## NLRX1 – NLR family member X1 in Bos taurus

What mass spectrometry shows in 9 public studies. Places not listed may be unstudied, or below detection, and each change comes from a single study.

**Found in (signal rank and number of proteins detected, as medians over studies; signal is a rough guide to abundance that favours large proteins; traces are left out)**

kidney: no. 1700 of 5200 (1 study)
sperm: no. 1300 of 2500 (1 study)
milk somatic cells: no. 1100 of 1500 (1 study)
rumen epithelium: no. 1700 of 3000 (1 study)
MDBK cells (Bos taurus with Caprine alphaherpesvirus 1): no. 1900 of 3100 (1 study)
MDBK cells: no. 1900 of 3100 (1 study)
granulosa cells: no. 2600 of 4100 (1 study)

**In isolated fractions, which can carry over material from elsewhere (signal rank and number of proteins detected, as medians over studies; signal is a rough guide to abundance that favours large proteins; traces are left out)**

heart, mitochondria: no. 480 of 3500 (1 study)
rod outer segments, membranes: no. 570 of 2900 (1 study)

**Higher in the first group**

conventional differentiation medium vs undifferentiated myoblasts in myoblast medium — primary bovine myoblast lines derived from skeletal muscle and expanded in culture — 1.5-fold (n=2)